== lacI (Lactose operon repressor) in Escherichia coli [P03023] ==

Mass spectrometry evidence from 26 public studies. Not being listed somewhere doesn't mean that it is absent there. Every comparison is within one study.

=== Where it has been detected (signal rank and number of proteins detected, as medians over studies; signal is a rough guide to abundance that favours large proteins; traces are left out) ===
• cultured cells (Escherichia coli with Piromyces finnis); no. 98 of 1600 (1 study)
• cultured cells (Escherichia coli with Escherichia virus T7); no. 1200 of 2700 (1 study)
• cultured cells; no. 1300 of 2200 (21 studies, middle half 720 to 1500)
• biofilm; no. 1500 of 2400 (1 study)

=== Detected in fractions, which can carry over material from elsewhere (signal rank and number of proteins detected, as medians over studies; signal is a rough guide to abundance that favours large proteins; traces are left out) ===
• cultured cells, inclusion bodies; no. 220 of 1100 (1 study)

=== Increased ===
• lon E240K suppressor vs rnpA49 parent, both at 40 C, in Escherichia coli K-12 MG1655 cultures: 1.3-fold (n=2)
• K4M-derived strains (cnFDH) vs K4e parent (psFDH), during mevalonate production, in formatotrophic engineered Escherichia coli strains carrying a mevalonate pathway plasmid, grown on formate and glucose: 6.1-fold (n=4)
• K4M* strain vs K4e parental strain, during mevalonate production, in engineered formatotrophic Escherichia coli K4 strains carrying the mevalonate pathway plasmid: 7.2-fold (n=4)
• evolved K4Me1 vs K4e parental strain, during mevalonate production, in engineered formatotrophic Escherichia coli K4 strains carrying the mevalonate pathway plasmid: 6.1-fold (n=4)
• evolved K4Me2 vs K4e parental strain, during mevalonate production, in engineered formatotrophic Escherichia coli K4 strains carrying the mevalonate pathway plasmid: 5.3-fold (n=4)
• K4M* strain vs K4e parental strain, in engineered formatotrophic Escherichia coli K4 strains: 350-fold (n=3); this study has 2 more such comparisons
• IFNγ priming vs no priming, both infected with EPEC-0 for 2 h, in human SNU-C5 colorectal cancer cells: 3.1-fold (n=2)

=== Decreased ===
• periplasmic hGH production (OmpA signal peptide) vs empty vector, in Escherichia coli W3110 Δrha cells carrying a rhamnose-inducible expression vector, grown in LB: quantified only in empty vector (n=3)
• periplasmic hGH production (PhoA signal peptide) vs empty vector, in Escherichia coli W3110 Δrha cells carrying a rhamnose-inducible expression vector, grown in LB: quantified only in empty vector (n=3)
• corramycin (0.125x MIC) vs DMSO, in Escherichia coli ATCC 25922 cells grown in LB to early stationary phase: 2-fold (n=4)

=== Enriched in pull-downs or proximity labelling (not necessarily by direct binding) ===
• HRP-coated E. coli phagosome labeling vs unlabeled E. coli control, in phagosome lumen proximity-labeling pull-downs from immortalized mouse bone marrow-derived macrophages: quantified only in HRP E. coli (n=3)